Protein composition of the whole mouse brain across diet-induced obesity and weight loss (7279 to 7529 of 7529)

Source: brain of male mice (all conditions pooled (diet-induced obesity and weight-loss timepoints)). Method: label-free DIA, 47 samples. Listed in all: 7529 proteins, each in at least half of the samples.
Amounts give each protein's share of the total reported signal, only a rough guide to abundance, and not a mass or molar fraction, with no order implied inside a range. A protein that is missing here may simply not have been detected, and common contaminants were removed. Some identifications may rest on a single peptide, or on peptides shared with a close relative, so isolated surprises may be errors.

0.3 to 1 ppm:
Adipoq (Adiponectin); Aff1 (AF4/FMR2 family member 1); Apaf1 (Apoptotic protease-activating factor 1); Apbb3 (Amyloid-beta A4 precursor protein-binding family B member 3); Arhgap27 (Rho GTPase-activating protein 27); Arid4a (AT-rich interactive domain-containing protein 4A); Asb13 (Ankyrin repeat and SOCS box protein 13); Atg4d (Cysteine protease ATG4D).
Atp7a (Copper-transporting ATPase 1); Axin1 (Axin-1); Bcdin3d (RNA 5'-monophosphate methyltransferase); Bhlhe41 (Class E basic helix-loop-helix protein 41); Brf1 (Transcription factor IIIB 90 kDa subunit); Brwd1 (Bromodomain and WD repeat-containing protein 1); C1ql1 (C1q-related factor); Cacna1h (Voltage-dependent T-type calcium channel subunit alpha-1H).
Capn10 (Calpain-10); Cblc (E3 ubiquitin-protein ligase CBL-C); Ccdc9b (Coiled-coil domain-containing protein 9B); Cckbr (Gastrin/cholecystokinin type B receptor); Ccnk (Cyclin-K); Cdh12 (Cadherin-12); Cdh22 (Cadherin-22); Cdk20 (Cyclin-dependent kinase 20).
Cfap91 (Cilia- and flagella-associated protein 91); Cfi (Complement factor I); Cgn (Cingulin); Chd1l (Chromodomain-helicase-DNA-binding protein 1-like); Clspn (Claspin); Col12a1 (Collagen alpha-1(XII) chain); Cox4i2 (Cytochrome c oxidase subunit 4 isoform 2, mitochondrial); Crybb2 (Beta-crystallin B2).
Cyb5r2 (NADH-cytochrome b5 reductase 2); Ddx27 (Probable ATP-dependent RNA helicase DDX27); Ddx28 (Probable ATP-dependent RNA helicase DDX28); Ddx51 (ATP-dependent RNA helicase DDX51); Dnttip2 (Deoxynucleotidyltransferase terminal-interacting protein 2); Dync2i1 (Cytoplasmic dynein 2 intermediate chain 1); E2f3 (Transcription factor E2F3); Emc9 (ER membrane protein complex subunit 9).
Emcn (Endomucin); Entrep2 (Protein ENTREP2); Esrp2 (Epithelial splicing regulatory protein 2); Etv3 (ETS translocation variant 3); Fam174a (Membrane protein FAM174A); Fbp1 (Fructose-1,6-bisphosphatase 1); Fbxo28 (F-box only protein 28); Fbxo33 (F-box only protein 33).
Fgd6 (FYVE, RhoGEF and PH domain-containing protein 6); Fibcd1 (Fibrinogen C domain-containing protein 1); Fnbp4 (Formin-binding protein 4); Fra10ac1 (Protein FRA10AC1 homolog); Gimap8 (GTPase IMAP family member 8); Gkap1 (G kinase-anchoring protein 1); Gnmt (Glycine N-methyltransferase); Golim4 (Golgi integral membrane protein 4).
Gtf2h1 (General transcription factor IIH subunit 1); Gtpbp6 (Putative GTP-binding protein 6); Hddc3 (Guanosine-3',5'-bis(diphosphate) 3'-pyrophosphohydrolase MESH1); Hirip3 (HIRA-interacting protein 3); Idua (Alpha-L-iduronidase); Iffo1 (Non-homologous end joining factor IFFO1); Ifit1 (Antiviral innate immune response effector IFIT1); Iglc2/Iglc3 (Ig lambda-2 chain C region).
Ing1 (Inhibitor of growth protein 1); Ing3 (Inhibitor of growth protein 3); Iqcj-Schip1/Schip1 (IQCJ-SCHIP1 readthrough transcript protein); Kdm2a (Lysine-specific demethylase 2A); Kdm4b (Lysine-specific demethylase 4B); Kif1c (Kinesin-like protein KIF1C); Kif27 (Kinesin-like protein KIF27); Klhl29 (Kelch-like protein 29).
Lcorl (Ligand-dependent nuclear receptor corepressor-like protein); Lmbr1 (Limb region 1 protein); Lmln (Leishmanolysin-like peptidase); Lpin1 (Phosphatidate phosphatase LPIN1); Lrrc41 (Leucine-rich repeat-containing protein 41); Mad2l1 (Mitotic spindle assembly checkpoint protein MAD2A); Man1a1 (Mannosyl-oligosaccharide 1,2-alpha-mannosidase IA); Map3k3 (Mitogen-activated protein kinase kinase kinase 3).
Mapk12 (Mitogen-activated protein kinase 12); Marf1 (Meiosis regulator and mRNA stability factor 1); Mcmbp (Mini-chromosome maintenance complex-binding protein); Mdc1 (Mediator of DNA damage checkpoint protein 1); Mdm1 (Nuclear protein MDM1); Med22 (Mediator of RNA polymerase II transcription subunit 22); Med8 (Mediator of RNA polymerase II transcription subunit 8); Mid2 (Probable E3 ubiquitin-protein ligase MID2).
Minar1 (Major intrinsically disordered Notch2-binding receptor 1); Mki67 (Proliferation marker protein Ki-67); Morc3 (MORC family CW-type zinc finger protein 3); Mrpl2 (Large ribosomal subunit protein uL2m); Mthfs (5-formyltetrahydrofolate cyclo-ligase); Mypop (Myb-related transcription factor, partner of profilin); Naa16 (N-alpha-acetyltransferase 16, NatA auxiliary subunit); Nat1 (Arylamine N-acetyltransferase 1).
Nat2 (Arylamine N-acetyltransferase 2); Nat9 (Alpha/beta-tubulin-N-acetyltransferase 9); Ndp (Norrin); Nfkb2 (Nuclear factor NF-kappa-B p100 subunit); Noc4l (Nucleolar complex protein 4 homolog); Nol10 (Nucleolar protein 10); Nol4l (Nucleolar protein 4-like); Nol8 (Nucleolar protein 8).
Nppc (C-type natriuretic peptide); Npy2r (Neuropeptide Y receptor type 2); Nr2e1 (Nuclear receptor subfamily 2 group E member 1); Nrde2 (Nuclear exosome regulator NRDE2); Nsd1 (Histone-lysine N-methyltransferase, H3 lysine-36 specific); Nsmce3 (Non-structural maintenance of chromosomes element 3 homolog); Nwd1 (NACHT domain- and WD repeat-containing protein 1); Parn (Poly(A)-specific ribonuclease PARN).
Parp12 (Protein mono-ADP-ribosyltransferase PARP12); Parp4 (Protein mono-ADP-ribosyltransferase PARP4); Pcgf6 (Polycomb group RING finger protein 6); Pde6b/Pde6a/Pde6c (Rod cGMP-specific 3',5'-cyclic phosphodiesterase subunit beta); Pex10 (Peroxisome biogenesis factor 10); Phf10 (PHD finger protein 10); Phf12 (PHD finger protein 12); Pnma8a (Paraneoplastic antigen-like protein 8A).
Pno1 (RNA-binding protein PNO1); Polr3b (DNA-directed RNA polymerase III subunit RPC2); Prkd3 (Serine/threonine-protein kinase D3); Prr5 (Proline-rich protein 5); Pxdn (Peroxidasin homolog); Pxmp4 (Peroxisomal membrane protein 4); Q0VG49 (Uncharacterized protein C15orf61 homolog); Qsox1 (Sulfhydryl oxidase 1).
Rab32 (Ras-related protein Rab-32); Rbm19 (Probable RNA-binding protein 19); Rdh12 (Retinol dehydrogenase 12); Reck (Reversion-inducing cysteine-rich protein with Kazal motifs); Repin1 (DNA-binding protein REPIN1); Rgp1 (RAB6A-GEF complex partner protein 2); Rnf168 (E3 ubiquitin-protein ligase RNF168); Rnft2 (RING finger and transmembrane domain-containing protein 2).
Rpgrip1 (X-linked retinitis pigmentosa GTPase regulator-interacting protein 1); Rrp36 (Ribosomal RNA processing protein 36 homolog); Rsph14 (Radial spoke head 14 homolog); Scara5 (Scavenger receptor class A member 5); Scrt1 (Transcriptional repressor scratch 1); Sema3e (Semaphorin-3E); Setd1b (Histone-lysine N-methyltransferase SETD1B); Sgf29 (SAGA-associated factor 29).
Sh3bp5 (SH3 domain-binding protein 5); Ski (Ski oncogene); Slc35e2a (Solute carrier family 35 member E2A); Slc35f3 (Solute carrier family 35 member F3); Smim19 (Small integral membrane protein 19); Snapc2 (snRNA-activating protein complex subunit 2); Sntg1 (Gamma-1-syntrophin); Sp3 (Transcription factor Sp3).
Spg11 (Spatacsin); Ssh3 (Protein phosphatase Slingshot homolog 3); St8sia5 (Alpha-2,8-sialyltransferase 8E); Stox2 (Storkhead-box protein 2); Sypl2 (Synaptophysin-like protein 2); Tbc1d30 (TBC1 domain family member 30); Tent4b (Terminal nucleotidyltransferase 4B); Thap12 (52 kDa repressor of the inhibitor of the protein kinase).
Thap2 (THAP domain-containing protein 2); Tmco3 (Transmembrane and coiled-coil domain-containing protein 3); Tmem127 (Transmembrane protein 127); Tmem176b (Transmembrane protein 176B); Tmem237 (Transmembrane protein 237); Tnrc6a (Trinucleotide repeat-containing gene 6A protein); Tnrc6c (Trinucleotide repeat-containing gene 6C protein); Togaram1 (TOG array regulator of axonemal microtubules protein 1).
Trim16 (Tripartite motif-containing protein 16); Trim41 (E3 ubiquitin-protein ligase TRIM41); Trpc4 (Short transient receptor potential channel 4); Uaca (Uveal autoantigen with coiled-coil domains and ankyrin repeats); Ugt1a6 (UDP-glucuronosyltransferase 1A6); Unkl (Putative E3 ubiquitin-protein ligase UNKL); Urb1 (Nucleolar pre-ribosomal-associated protein 1); Utp4 (U3 small nucleolar RNA-associated protein 4 homolog).
Xpc (DNA repair protein complementing XP-C cells homolog); Xylt1 (Xylosyltransferase 1); Yaf2 (YY1-associated factor 2); Zc3h13 (Zinc finger CCCH domain-containing protein 13); Zdbf2 (DBF4-type zinc finger-containing protein 2 homolog); Zmym4 (Zinc finger MYM-type protein 4); Znf276 (Zinc finger protein 276); Znf629 (Zinc finger protein 629).
Znf668 (Zinc finger protein 668).

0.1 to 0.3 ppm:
Aatf (Protein AATF); Adgra2 (Adhesion G protein-coupled receptor A2); Alg6 (Dolichyl pyrophosphate Man9GlcNAc2 alpha-1,3-glucosyltransferase); Ankrd13b (Ankyrin repeat domain-containing protein 13B); Ankzf1 (tRNA endonuclease ANKZF1); Ano4 (Anoctamin-4); Apoh (Beta-2-glycoprotein 1); Arhgap45 (Rho GTPase-activating protein 45); Atf6b (Cyclic AMP-dependent transcription factor ATF-6 beta); Cc2d2a (Coiled-coil and C2 domain-containing protein 2A).
Cldn5 (Claudin-5); Cln5 (Bis(monoacylglycero)phosphate synthase CLN5); Dctpp1 (dCTP pyrophosphatase 1); Ddx55 (ATP-dependent RNA helicase DDX55); Dkk4 (Dickkopf-related protein 4); Drd1 (D(1A) dopamine receptor); Eif4e3 (Eukaryotic translation initiation factor 4E type 3); Epc2/Epc1 (Enhancer of polycomb homolog 2); Flvcr2 (Choline/ethanolamine transporter FLVCR2); Gnl3 (Guanine nucleotide-binding protein-like 3).
Hs6st2 (Heparan-sulfate 6-O-sulfotransferase 2); Ice1 (Little elongation complex subunit 1); Ift57 (Intraflagellar transport protein 57 homolog); Itgb4 (Integrin beta-4); Kiz (Centrosomal protein kizuna); Klhl8 (Kelch-like protein 8); Lad1 (Ladinin-1); Lama3 (Laminin subunit alpha-3); Mchr1 (Melanin-concentrating hormone receptor 1); Mlf1 (Myeloid leukemia factor 1).
Nalf1 (NALCN channel auxiliary factor 1); Npat (Protein NPAT); Nsrp1 (Nuclear speckle splicing regulatory protein 1); Phlpp2 (PH domain leucine-rich repeat-containing protein phosphatase 2); Phrf1 (PHD and RING finger domain-containing protein 1); Ptcd1 (Pentatricopeptide repeat-containing protein 1, mitochondrial); R3hcc1l (Coiled-coil domain-containing protein R3HCC1L); Rbms2 (RNA-binding motif, single-stranded-interacting protein 2); Rsrc2 (Arginine/serine-rich coiled-coil protein 2); Rtl1 (Retrotransposon-like protein 1).
Scrt2 (Transcriptional repressor scratch 2); Serpind1 (Heparin cofactor 2); Sgk3 (Serine/threonine-protein kinase Sgk3); Soat1 (Sterol O-acyltransferase 1); Syf2 (Pre-mRNA-splicing factor SYF2); Tdp2 (Tyrosyl-DNA phosphodiesterase 2); Tmem108 (Transmembrane protein 108); Tmem151b (Transmembrane protein 151B); Tmem51 (Transmembrane protein 51); Trps1 (Zinc finger transcription factor Trps1).
Tti1 (TELO2-interacting protein 1 homolog); Zmat1 (Zinc finger matrin-type protein 1); Znf703 (Zinc finger protein 703); Zrsr2-ps1 (U2 small nuclear ribonucleoprotein auxiliary factor 35 kDa subunit-related protein 2-like).

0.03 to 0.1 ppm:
Abtb2 (Ankyrin repeat and BTB/POZ domain-containing protein 2); Aplf (Aprataxin and PNK-like factor); Fam76b (Protein FAM76B); Fgfr1 (Fibroblast growth factor receptor 1); Rbmx2 (RNA-binding motif protein, X-linked 2); Snapc1 (snRNA-activating protein complex subunit 1); Tada3 (Transcriptional adapter 3); Tmeff2 (Tomoregulin-2).
Trim37 (E3 ubiquitin-protein ligase TRIM37); Tspan3 (Tetraspanin-3).

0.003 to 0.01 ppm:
Elf5 (ETS-related transcription factor Elf-5); Irgc (Interferon-inducible GTPase 5).